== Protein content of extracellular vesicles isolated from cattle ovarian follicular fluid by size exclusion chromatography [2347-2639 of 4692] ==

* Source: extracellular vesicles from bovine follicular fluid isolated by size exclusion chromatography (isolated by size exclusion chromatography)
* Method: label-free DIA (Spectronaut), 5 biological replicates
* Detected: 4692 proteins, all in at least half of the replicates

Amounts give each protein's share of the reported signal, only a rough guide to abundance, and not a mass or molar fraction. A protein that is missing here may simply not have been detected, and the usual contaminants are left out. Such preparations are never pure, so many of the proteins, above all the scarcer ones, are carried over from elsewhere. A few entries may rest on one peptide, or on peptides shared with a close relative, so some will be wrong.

2347. DNAJB11 DnaJ heat shock protein family (Hsp40) member B11 [A0A4W2GS88]; 43 ppm
2348. LOC113881039 Death domain-containing membrane protein NRADD-like [A0A4W2I5I7]; 43 ppm
2349. ARHGAP6 Rho GTPase activating protein 6 [A0A4W2HD49]; 43 ppm
2350. NLE1 Notchless protein homolog 1 [A0A4W2HZJ4]; 43 ppm
2351. MTAP S-methyl-5'-thioadenosine phosphorylase [A0A4W2D1H7]; 43 ppm
2352. WDR48 WD repeat-containing protein 48 [A0A4W2GQX7]; 43 ppm
2353. PRKRA Protein activator of interferon induced protein kinase EIF2AK2 [A0A4W2DR96]; 43 ppm
2354. PALM Mitotic spindle positioning [A0A4W2H5E6]; 43 ppm, seen in 4 of 5
2355. SACM1L SAC1 like phosphatidylinositide phosphatase [A0A4W2BSY3]; 43 ppm
2356. EXOC1 Exocyst complex component 1 [A0A4W2FBL9]; 43 ppm
2357. CDK2 Cyclin dependent kinase 2 [A0A4W2HT73]; 43 ppm
2358. LMCD1 LIM and cysteine rich domains 1 [A0A4W2DS67]; 43 ppm
2359. IWS1 Interacts with SUPT6H, CTD assembly factor 1 [A0A4W2DI01]; 43 ppm, seen in 4 of 5
2360. SV2A Synaptic vesicle glycoprotein 2A [A0A4W2GYI6]; 42 ppm, seen in 4 of 5
2361. SCFD2 Sec1 family domain containing 2 [A0A4W2FEC5]; 42 ppm
2362. FDPS Farnesyl pyrophosphate synthase [A0A4W2FN63]; 42 ppm
2363. PDE8A Phosphodiesterase [A0A4W2G9A1]; 42 ppm
2364. P3H1 procollagen-proline 3-dioxygenase [A0A4W2EWI8]; 42 ppm
2365. LOC113899135 Feline leukemia virus subgroup C receptor-related protein 2 [A0A4W2GUC6]; 42 ppm, seen in 4 of 5
2366. IER3IP1 Immediate early response 3-interacting protein 1 [A0A4W2DQ76]; 42 ppm, seen in 4 of 5
2367. LPP LIM domain containing preferred translocation partner in lipoma [A0A4W2DML0]; 42 ppm
2368. SYNRG Synergin gamma [A0A4W2GJI2]; 42 ppm
2369. POP1 POP1 homolog, ribonuclease P/MRP subunit [A0A4W2FK46]; 42 ppm
2370. RPS21 Small ribosomal subunit protein eS21 [A0A4W2GHM6]; 42 ppm
2371. GTF3C1 General transcription factor IIIC subunit 1 [A0A4W2GHD1]; 42 ppm
2372. GPSM1 G protein signaling modulator 1 [A0A4W2CBW9]; 42 ppm
2373. DDA1 DET1- and DDB1-associated protein 1 [A0A4W2G1V8]; 42 ppm
2374. PLIN2 Perilipin [A0A4W2IEH4]; 42 ppm
2375. NASP Nuclear autoantigenic sperm protein [A0A4W2HHQ5]; 42 ppm
2376. DERL1 Derlin [A0A4W2CZK2]; 42 ppm, seen in 4 of 5
2377. CTSZ cathepsin X [A0A4W2GKZ8]; 42 ppm
2378. SF3B6 Splicing factor 3b subunit 6 [A0A4W2EJX4]; 42 ppm
2379. FAF1 Fas associated factor 1 [A0A4W2HMP9]; 42 ppm
2380. VDAC1 Voltage dependent anion channel 1 [A0A4W2HJQ5]; 42 ppm
2381. IMPDH1 Inosine-5'-monophosphate dehydrogenase [A0A4W2CTI2]; 42 ppm
2382. GGCT gamma-glutamylcyclotransferase [A0A4W2FUA4]; 42 ppm
2383. LOC113891064 TRPM8 channel-associated factor 1 [A0A4W2DN57]; 42 ppm
2384. CDK4 Cyclin dependent kinase 4 [A0A4W2ELD8]; 42 ppm
2385. CAST Calpastatin [A0A4W2IP19]; 42 ppm
2386. SLMAP Sarcolemma associated protein [A0A4W2F586]; 42 ppm
2387. GLRX3 Glutaredoxin 3 [A0A4W2EF51]; 42 ppm
2388. HEATR3 HEAT repeat containing 3 [A0A4W2E5X4]; 42 ppm
2389. UCHL5 Ubiquitin carboxyl-terminal hydrolase [A0A4W2H962]; 42 ppm
2390. IMPDH2 Inosine-5'-monophosphate dehydrogenase [A0A4W2G691]; 42 ppm
2391. WAPL WAPL cohesin release factor [A0A4W2IP55]; 42 ppm
2392. AGL Glycogen debranching enzyme [A0A4W2FEF2]; 42 ppm
2393. PGM2 phosphoglucomutase (alpha-D-glucose-1,6-bisphosphate-dependent) [A0A4W2HQE6]; 42 ppm
2394. AP2S1 AP-2 complex subunit sigma [A0A4W2CHV8]; 42 ppm
2395. MSRA peptide-methionine (S)-S-oxide reductase [A0A4W2EP29]; 42 ppm
2396. SPON2 Spondin 2 [A0A4W2F9E3]; 42 ppm
2397. KDM3B Lysine-specific demethylase [A0A4W2HLU7]; 42 ppm
2398. AVEN Apoptosis and caspase activation inhibitor [A0A4W2EMI9]; 42 ppm
2399. B4GAT1 Beta-1,4-glucuronyltransferase 1 [A0A4W2DQX4]; 42 ppm
2400. MARVELD2 MARVEL domain containing 2 [A0A4W2G6M5]; 42 ppm
2401. B4GALT1 Beta-1,4-galactosyltransferase [A0A4W2I820]; 42 ppm
2402. PRKCA Protein kinase C [A0A4W2GEP2]; 41 ppm
2403. GCLM GCS light chain [A0A4W2HF36]; 41 ppm
2404. DAZAP1 DAZ associated protein 1 [A0A4W2FBI8]; 41 ppm
2405. EIF4G1 Eukaryotic translation initiation factor 4 gamma 1 [A0A4W2GJ33]; 41 ppm
2406. CD5L CD5 molecule like [A0A4W2G282]; 41 ppm
2407. RAB4A Ras-related protein Rab-4 [A0A4W2IH37]; 41 ppm
2408. HS2ST1 Heparan sulfate 2-O-sulfotransferase 1 [A0A4W2D1Y5]; 41 ppm
2409. BET1 Bet1 golgi vesicular membrane trafficking protein [A0A4W2D8S7]; 41 ppm
2410. GSDME Gasdermin E [A0A4W2G1V3]; 41 ppm
2411. A0A4W2IC30 Uncharacterized protein; 41 ppm
2412. DHX36 RNA helicase [A0A4W2HDA4]; 41 ppm
2413. PRKD1 Serine/threonine-protein kinase [A0A4W2CDV8]; 41 ppm
2414. ACAT2 Acetyl-CoA acetyltransferase 2 [A0A4W2FYG3]; 41 ppm
2415. NUDCD2 NudC domain containing 2 [A0A4W2E262]; 41 ppm
2416. RABIF RAB interacting factor [A0A4W2HY23]; 41 ppm
2417. HYAL2 Hyaluronidase [A0A4W2BW15]; 41 ppm
2418. KIF1C Kinesin family member 1C [A0A4W2CAM2]; 41 ppm
2419. UBA6 Ubiquitin like modifier activating enzyme 6 [A0A4W2H6I0]; 41 ppm
2420. ZNF280C Zinc finger protein 280C [A0A4W2GKW0]; 41 ppm
2421. ST8SIA5 ST8 alpha-N-acetyl-neuraminide alpha-2,8-sialyltransferase 5 [A0A4W2BWQ3]; 41 ppm
2422. AGO1 Argonaute RISC component 1 [A0A4W2EWH4]; 41 ppm, seen in 4 of 5
2423. SNX6 Sorting nexin [A0A4W2H487]; 41 ppm
2424. DNAJC7 DnaJ heat shock protein family (Hsp40) member C7 [A0A4W2CHJ3]; 41 ppm
2425. ALG5 dolichyl-phosphate beta-glucosyltransferase [A0A4W2G8C1]; 41 ppm
2426. PKN1 protein kinase C [A0A4W2GD60]; 41 ppm
2427. IGFBP2 Insulin-like growth factor-binding protein 2 [A0A4W2IBY5]; 41 ppm
2428. QKI QKI, KH domain containing RNA binding [A0A4W2FSE5]; 41 ppm
2429. ANO6 Anoctamin [A0A4W2GP88]; 41 ppm
2430. BTC Betacellulin [A0A4W2GXL8]; 41 ppm
2431. BUD23 BUD23 rRNA methyltransferase and ribosome maturation factor [A0A4W2FFH8]; 41 ppm
2432. STRAP Serine/threonine kinase receptor associated protein [A0A4W2HDZ6]; 41 ppm
2433. DENND4C DENN domain containing 4C [A0A4W2GRD8]; 41 ppm
2434. FMR1 FMRP translational regulator 1 [A0A4W2H1J0]; 41 ppm
2435. ORC3 Origin recognition complex subunit 3 [A0A4W2IN27]; 41 ppm, seen in 4 of 5
2436. CSN3 Kappa-casein [A0A4W2H362]; 41 ppm, seen in 4 of 5
2437. CSNK1G2 non-specific serine/threonine protein kinase [A0A4W2DAF9]; 41 ppm
2438. CANT1 Calcium activated nucleotidase 1 [A0A4W2FB88]; 41 ppm
2439. LOC113889547 Alpha-amylase [A0A4W2FKA0]; 41 ppm
2440. SEC24B SEC24 homolog B, COPII coat complex component [A0A4W2GUT0]; 41 ppm
2441. FYTTD1 UAP56-interacting factor [A0A4W2EPR6]; 41 ppm
2442. USP4 Ubiquitin carboxyl-terminal hydrolase [A0A4W2CCW2]; 41 ppm
2443. EIF2B1 Translation initiation factor eIF-2B subunit alpha [A0A4W2HXV3]; 41 ppm
2444. CPQ Carboxypeptidase Q [A0A4W2FH34]; 41 ppm
2445. TMA16 Translation machinery-associated protein 16 [A0A4W2H8C6]; 41 ppm, seen in 4 of 5
2446. NF1 Neurofibromin 1 [A0A4W2C5R2]; 41 ppm
2447. SPIN1 Spindlin 1 [A0A4W2D7T0]; 41 ppm
2448. MAPK9 Stress-activated protein kinase JNK [A0A4W2F5P8]; 41 ppm
2449. TMEM263 Transmembrane protein 263 [A0A4W2F193]; 40 ppm
2450. PC Pyruvate carboxylase [A0A4W2G8S7]; 40 ppm
2451. CNOT6L poly(A)-specific ribonuclease [A0A4W2EVF7]; 40 ppm
2452. VRK1 VRK serine/threonine kinase 1 [A0A4W2CPY0]; 40 ppm
2453. CCN2 Cellular communication network factor 2 [A0A4W2EIG3]; 40 ppm
2454. COPS5 COP9 signalosome subunit 5 [A0A4W2CIM7]; 40 ppm
2455. RAB3GAP2 RAB3 GTPase activating non-catalytic protein subunit 2 [A0A4W2INZ5]; 40 ppm
2456. ISOC1 Isochorismatase domain containing 1 [A0A4W2D3Q3]; 40 ppm
2457. AKAP9 A-kinase anchoring protein 9 [A0A4W2FNG2]; 40 ppm
2458. HDAC2 Histone deacetylase 2 [A0A4W2FEN0]; 40 ppm
2459. LAMTOR1 Ragulator complex protein LAMTOR1 [A0A4W2GU42]; 40 ppm
2460. PTP4A2 Protein tyrosine phosphatase 4A2 [A0A4W2FQ42]; 40 ppm
2461. ORMDL1 ORM1-like protein [A0A4W2DPS6]; 40 ppm
2462. EXOSC10 Exosome component 10 [A0A4W2I6N7]; 40 ppm
2463. HGH1 Protein HGH1 homolog [A0A4W2C0S4]; 40 ppm
2464. AK5 Adenylate kinase 5 [A0A4W2H1B9]; 40 ppm
2465. LEMD2 LEM domain containing 2 [A0A4W2FRV4]; 40 ppm
2466. ABI1 Abl interactor 1 [A0A4W2CHQ6]; 40 ppm
2467. BAX BCL2 associated X, apoptosis regulator [A0A4W2H3U9]; 40 ppm
2468. IGFBP4 Insulin-like growth factor-binding protein 4 [A0A4W2IR36]; 40 ppm
2469. HFE Homeostatic iron regulator [A0A4W2CMM7]; 40 ppm
2470. HEXA Beta-hexosaminidase [A0A4W2D332]; 40 ppm
2471. PICALM Phosphatidylinositol binding clathrin assembly protein [A0A4W2C465]; 40 ppm
2472. TMEM67 Transmembrane protein 67 [A0A4W2FBY3]; 40 ppm
2473. LRRC8D Leucine rich repeat containing 8 VRAC subunit D [A0A4W2CY75]; 40 ppm
2474. PPP1CC Serine/threonine-protein phosphatase [A0A4W2E067]; 40 ppm
2475. NIBAN2 Niban apoptosis regulator 2 [A0A4W2HQZ5]; 40 ppm
2476. YPEL5 Protein yippee-like [A0A4W2CY29]; 40 ppm
2477. SOGA1 Suppressor of glucose, autophagy associated 1 [A0A4W2FK96]; 40 ppm
2478. DST Dystonin [A0A4W2G305]; 40 ppm
2479. ATAD1 ATPase family AAA domain containing 1 [A0A4W2EGI3]; 40 ppm
2480. HGS Hepatocyte growth factor-regulated tyrosine kinase substrate [A0A4W2C7Q3]; 40 ppm
2481. MAP7D2 MAP7 domain containing 2 [A0A4W2GW02]; 40 ppm
2482. CAPN1 Calpain 1 [A0A4W2FZN3]; 40 ppm
2483. WDR5 WD repeat domain 5 [A0A4W2DPZ8]; 40 ppm
2484. HAUS6 HAUS augmin like complex subunit 6 [A0A4W2IBV0]; 40 ppm
2485. RIC8A Synembryn [A0A4W2IN12]; 40 ppm
2486. INTS11 Integrator complex subunit 11 [A0A4W2EKT5]; 40 ppm
2487. SMG8 Nonsense-mediated mRNA decay factor SMG8 [A0A4W2GTD8]; 40 ppm
2488. SF1 Splicing factor 1 [A0A4W2BVN7]; 40 ppm
2489. ATG4B Cysteine protease [A0A4W2G7Z7]; 40 ppm
2490. CTNNA2 Catenin alpha 2 [A0A4W2CBQ7]; 40 ppm
2491. JAK1 Tyrosine-protein kinase [A0A4W2DG60]; 40 ppm
2492. RTCA RNA 3'-terminal-phosphate cyclase (ATP) [A0A4W2FIU0]; 40 ppm
2493. TSC22D4 TSC22 domain family member 4 [A0A4W2HQD7]; 40 ppm
2494. EIF5B Eukaryotic translation initiation factor 5B [A0A4W2FSU5]; 40 ppm
2495. A0A4W2H6Z2 Kinesin-like protein; 40 ppm
2496. UBTF Upstream binding transcription factor [A0A4W2EJF5]; 40 ppm
2497. FHL1 Four and a half LIM domains 1 [A0A4W2GXC1]; 40 ppm
2498. IDH3A Isocitrate dehydrogenase [A0A4W2FQU6]; 39 ppm
2499. H1-1 H1.1 linker histone, cluster member [A0A4W2C701]; 39 ppm
2500. DHRSX Dehydrogenase/reductase X-linked [A0A4W2HJX6]; 39 ppm, seen in 4 of 5
2501. SEC24D SEC24 homolog D, COPII coat complex component [A0A4W2H2U7]; 39 ppm
2502. SORBS2 Sorbin and SH3 domain containing 2 [A0A4W2FYA0]; 39 ppm
2503. ITM2C Integral membrane protein 2 [A0A4W2EGI8]; 39 ppm
2504. ALPL Alkaline phosphatase [A0A4W2IRT4]; 39 ppm
2505. SFN Stratifin [A0A4W2CUP8]; 39 ppm
2506. HMGB2 High mobility group box 2 [A0A4W2D7K3]; 39 ppm
2507. PLAC9 Placenta associated 9 [A0A4W2DUX7]; 39 ppm
2508. SRGAP1 SLIT-ROBO Rho GTPase activating protein 1 [A0A4W2CRF5]; 39 ppm
2509. MON2 Protein MON2 homolog [A0A4W2DA62]; 39 ppm
2510. IL17RD Interleukin 17 receptor D [A0A4W2H7B3]; 39 ppm
2511. ARFIP1 ADP ribosylation factor interacting protein 1 [A0A4W2H8P2]; 39 ppm
2512. PPP2R5D Serine/threonine-protein phosphatase 2A 56 kDa regulatory subunit [A0A4W2C188]; 39 ppm
2513. PDHA2 Pyruvate dehydrogenase E1 component subunit alpha [A0A4W2GE82]; 39 ppm, seen in 4 of 5
2514. MFSD5 Molybdate-anion transporter [A0A4W2CZQ3]; 39 ppm
2515. PAK2 non-specific serine/threonine protein kinase [A0A4W2IMT5]; 39 ppm
2516. PARP4 Poly [ADP-ribose] polymerase [A0A4W2F8N0]; 39 ppm
2517. NDUFV2 NADH dehydrogenase [ubiquinone] flavoprotein 2, mitochondrial [A0A4W2FJE5]; 39 ppm
2518. UBE2I Ubiquitin conjugating enzyme E2 I [A0A4W2DR12]; 39 ppm
2519. UGGT2 UDP-glucose glycoprotein glucosyltransferase 2 [A0A4W2H1F5]; 39 ppm
2520. PGP Phosphoglycolate phosphatase [A0A4W2HDV3]; 39 ppm
2521. IRF2BP1 Interferon regulatory factor 2 binding protein 1 [A0A4W2GSV1]; 39 ppm
2522. RPAP3 RNA polymerase II associated protein 3 [A0A4W2I8Q5]; 39 ppm
2523. PPP1R12C Protein phosphatase 1 regulatory subunit [A0A4W2GJ36]; 39 ppm
2524. BCL9 BCL9 transcription coactivator [A0A4W2GU16]; 39 ppm
2525. GGH folate gamma-glutamyl hydrolase [A0A4W2E5S0]; 39 ppm
2526. FAM20B FAM20B glycosaminoglycan xylosylkinase [A0A4W2E0I9]; 39 ppm
2527. SNAPIN SNARE-associated protein Snapin [A0A4W2FBI6]; 39 ppm
2528. CDC73 Cell division cycle 73 [A0A4W2CWS9]; 39 ppm
2529. MMP19 Matrix metallopeptidase 19 [A0A4W2HTX4]; 39 ppm
2530. PPP4C Serine/threonine-protein phosphatase [A0A4W2IAQ2]; 39 ppm
2531. ANP32A Acidic leucine-rich nuclear phosphoprotein 32 family member [A0A4W2D3Z6]; 39 ppm
2532. LOC113888503 3 beta-hydroxysteroid dehydrogenase/Delta 5-->4-isomerase [A0A4W2IBB2]; 39 ppm
2533. SRSF2 Serine and arginine rich splicing factor 2 [A0A4W2HER7]; 39 ppm
2534. F11 Coagulation factor XI [A0A4W2FUX3]; 39 ppm
2535. SIL1 SIL1 nucleotide exchange factor [A0A4W2DWW7]; 39 ppm
2536. VASN Vasorin [A0A4W2FCR4]; 39 ppm
2537. POLR1A DNA-directed RNA polymerase subunit [A0A4W2FMV3]; 39 ppm
2538. PARD3 Par-3 family cell polarity regulator [A0A4W2G665]; 39 ppm
2539. PPID Peptidylprolyl isomerase D [A0A4W2FRD1]; 39 ppm
2540. PPP6C Serine/threonine-protein phosphatase [A0A4W2G658]; 39 ppm
2541. PWP2 PWP2 small subunit processome component [A0A4W2GD05]; 39 ppm
2542. GOT2 Aspartate aminotransferase [A0A4W2C9V1]; 39 ppm
2543. WASHC1 WASH complex subunit 1 [A0A4W2GN13]; 39 ppm
2544. TSC2 TSC complex subunit 2 [A0A4W2F7I5]; 39 ppm
2545. PPIL4 Peptidyl-prolyl cis-trans isomerase [A0A4W2I9Y1]; 39 ppm
2546. HTRA2 HtrA serine peptidase 2 [A0A4W2CN30]; 39 ppm, seen in 4 of 5
2547. MTPN Myotrophin [A0A4W2IIF0]; 38 ppm
2548. SNX5 Sorting nexin [A0A4W2FGA1]; 38 ppm
2549. LTN1 E3 ubiquitin-protein ligase listerin [A0A4W2IF20]; 38 ppm
2550. FAM120C Family with sequence similarity 120C [A0A4W2BYJ2]; 38 ppm
2551. STAU2 Double-stranded RNA-binding protein Staufen homolog 2 [A0A4W2G7S4]; 38 ppm
2552. FBXO21 F-box protein 21 [A0A4W2GQE6]; 38 ppm
2553. COL4A2 Collagen type IV alpha 2 chain [A0A4W2GPT7]; 38 ppm
2554. BSCL2 Seipin [A0A4W2HLF4]; 38 ppm
2555. ERGIC2 Endoplasmic reticulum-Golgi intermediate compartment protein [A0A4W2H6G1]; 38 ppm
2556. GNA14 G protein subunit alpha 14 [A0A4W2CUF8]; 38 ppm
2557. ACSL4 Acyl-CoA synthetase long chain family member 4 [A0A4W2GDB4]; 38 ppm
2558. CAT Catalase [A0A4W2FX35]; 38 ppm
2559. NRXN2 Neurexin 2 [A0A4W2DVA9]; 38 ppm
2560. ELMOD2 ELMO domain containing 2 [A0A4W2C1L8]; 38 ppm
2561. RAB8A RAB8A, member RAS oncogene family [A0A4W2G1Y7]; 38 ppm
2562. PSMB9 Proteasome subunit beta [A0A4W2FZS3]; 38 ppm
2563. NUP88 Nucleoporin 88 [A0A4W2FFS6]; 38 ppm
2564. SBF1 SET binding factor 1 [A0A4W2FEH6]; 38 ppm
2565. SCYL1 SCY1 like pseudokinase 1 [A0A4W2BVI7]; 38 ppm
2566. AMDHD2 N-acetylglucosamine-6-phosphate deacetylase [A0A4W2BNH8]; 38 ppm
2567. PSMA5 Proteasome subunit alpha type [A0A4W2HP47]; 38 ppm
2568. GNL3 Guanine nucleotide-binding protein-like 3 [A0A4W2FB19]; 38 ppm
2569. RFC3 Replication factor C subunit 3 [A0A4W2BMK1]; 38 ppm
2570. PSME2 Proteasome activator subunit 2 [A0A4W2D2A7]; 38 ppm
2571. SLC25A5 ADP/ATP translocase [A0A4W2I2H6]; 38 ppm, seen in 4 of 5
2572. RRAS2 RAS related 2 [A0A4W2CM59]; 38 ppm
2573. STK11 non-specific serine/threonine protein kinase [A0A4W2BZT9]; 38 ppm
2574. PRPF6 Pre-mRNA-processing factor 6 [A0A4W2I3A1]; 38 ppm
2575. ANKS1A Ankyrin repeat and sterile alpha motif domain containing 1A [A0A4W2FNH7]; 38 ppm
2576. ADSSL1 Adenylosuccinate synthetase isozyme 1 [A0A4W2FP48]; 38 ppm
2577. MAP2K1 Mitogen-activated protein kinase kinase 1 [A0A4W2D4M5]; 38 ppm
2578. UBA3 NEDD8-activating enzyme E1 catalytic subunit [A0A4W2BQA6]; 38 ppm
2579. ACBD3 Acyl-CoA binding domain containing 3 [A0A4W2IHQ3]; 38 ppm
2580. KYAT3 Kynurenine aminotransferase 3 [A0A4W2F6B7]; 38 ppm
2581. CNBP CCHC-type zinc finger nucleic acid binding protein [A0A4W2IIL9]; 38 ppm
2582. ZMPSTE24 CAAX prenyl protease [A0A4W2F782]; 38 ppm
2583. CCZ1 CCZ1 homolog, vacuolar protein trafficking and biogenesis associated [A0A4W2CR42]; 38 ppm
2584. CNOT9 CCR4-NOT transcription complex subunit 9 [A0A4W2E8F1]; 38 ppm
2585. CA4 carbonic anhydrase [A0A4W2BRN7]; 38 ppm
2586. DDX20 RNA helicase [A0A4W2G2U3]; 37 ppm
2587. ITPA Inosine triphosphate pyrophosphatase [A0A4W2EAC1]; 37 ppm
2588. STOML1 Stomatin like 1 [A0A4W2CBI0]; 37 ppm
2589. SMAP1 Small ArfGAP 1 [A0A4W2GJP9]; 37 ppm, seen in 4 of 5
2590. ABRAXAS2 Abraxas 2, BRISC complex subunit [A0A4W2I8K6]; 37 ppm
2591. COL6A2 Collagen type VI alpha 2 chain [A0A4W2HZM9]; 37 ppm
2592. BRCC3 Lys-63-specific deubiquitinase [A0A4W2FJ27]; 37 ppm
2593. GNG7 Guanine nucleotide-binding protein subunit gamma [A0A4W2G0G0]; 37 ppm
2594. FBXL20 F-box and leucine rich repeat protein 20 [A0A4W2BXV9]; 37 ppm
2595. SLC1A5 Amino acid transporter [A0A4W2GVW4]; 37 ppm
2596. SEMA3A Semaphorin 3A [A0A4W2F2J7]; 37 ppm, seen in 4 of 5
2597. PLEKHB2 Pleckstrin homology domain containing B2 [A0A4W2FN46]; 37 ppm
2598. RASA1 RAS p21 protein activator 1 [A0A4W2F3J6]; 37 ppm
2599. CHRAC1 Chromatin accessibility complex subunit 1 [A0A4W2DX13]; 37 ppm
2600. MAP2K4 Mitogen-activated protein kinase kinase 4 [A0A4W2HVL0]; 37 ppm
2601. DHCR24 24-dehydrocholesterol reductase [A0A4W2G4N5]; 37 ppm
2602. XRN2 5'-3' exoribonuclease [A0A4W2CPN0]; 37 ppm
2603. PTPN1 Tyrosine-protein phosphatase non-receptor type [A0A4W2HY51]; 37 ppm
2604. IMP3 IMP U3 small nucleolar ribonucleoprotein 3 [A0A4W2FKX4]; 37 ppm, seen in 4 of 5
2605. TUBGCP6 Tubulin gamma complex associated protein 6 [A0A4W2FD65]; 37 ppm
2606. SRSF11 Serine and arginine rich splicing factor 11 [A0A4W2DH67]; 37 ppm
2607. CLIC4 Chloride intracellular channel protein [A0A4W2H7C1]; 37 ppm
2608. TPM1 Tropomyosin 1 [A0A4W2CSA6]; 37 ppm
2609. HNRNPLL Heterogeneous nuclear ribonucleoprotein L like [A0A4W2GV01]; 37 ppm
2610. GET4 Guided entry of tail-anchored proteins factor 4 [A0A4W2I0N9]; 37 ppm
2611. WDR81 WD repeat domain 81 [A0A4W2FRG7]; 37 ppm
2612. PTBP3 Polypyrimidine tract binding protein 3 [A0A4W2FM51]; 37 ppm
2613. PEG10 Paternally expressed 10 [A0A4W2HWX4]; 37 ppm
2614. TMEM41A Transmembrane protein 41A [A0A4W2GM21]; 37 ppm
2615. AGRN Agrin [A0A4W2FNN8]; 37 ppm
2616. NAA30 N(alpha)-acetyltransferase 30, NatC catalytic subunit [A0A4W2EUF8]; 37 ppm
2617. SDF4 45 kDa calcium-binding protein [A0A4W2FQG9]; 37 ppm
2618. MCMBP Mini-chromosome maintenance complex-binding protein [A0A4W2C6A8]; 37 ppm
2619. LOC113885875 Serum amyloid A protein [A0A4W2GSY6]; 37 ppm
2620. RGN Regucalcin [A0A4W2F737]; 37 ppm
2621. TRIM56 RING-type E3 ubiquitin transferase [A0A4W2FL10]; 37 ppm
2622. NCAPG2 Non-SMC condensin II complex subunit G2 [A0A4W2G5Z9]; 37 ppm
2623. PRPF4B Serine/threonine-protein kinase PRP4 homolog [A0A4W2C6T7]; 37 ppm
2624. CUL1 Cullin 1 [A0A4W2FJY8]; 37 ppm
2625. WDR44 WD repeat-containing protein 44 [A0A4W2I0K1]; 37 ppm
2626. CELA1 Chymotrypsin like elastase 1 [A0A4W2G7P5]; 36 ppm, seen in 4 of 5
2627. CRNKL1 Crooked neck pre-mRNA splicing factor 1 [A0A4W2HG03]; 36 ppm
2628. GPR108 G protein-coupled receptor 108 [A0A4W2HLL0]; 36 ppm
2629. STRN3 Striatin 3 [A0A4W2EAD1]; 36 ppm
2630. EPB41 Protein 4.1 [A0A4W2FI18]; 36 ppm
2631. TSPAN4 Tetraspanin [A0A4W2H1L9]; 36 ppm
2632. RABGGTA Geranylgeranyl transferase type-2 subunit alpha [A0A4W2DMB2]; 36 ppm
2633. IDH2 Isocitrate dehydrogenase [A0A4W2C6J7]; 36 ppm
2634. POLR3A DNA-directed RNA polymerase subunit [A0A4W2H6H0]; 36 ppm
2635. GAA Glucosidase alpha, acid [A0A4W2FEV9]; 36 ppm
2636. PRPF40A Pre-mRNA processing factor 40 homolog A [A0A4W2GBE5]; 36 ppm
2637. CCDC6 Coiled-coil domain containing 6 [A0A4W2GFD3]; 36 ppm
2638. PTPN2 Tyrosine-protein phosphatase non-receptor type [A0A4W2BSS7]; 36 ppm
2639. BLOC1S2 Biogenesis of lysosomal organelles complex 1 subunit 2 [A0A4W2FJB2]; 36 ppm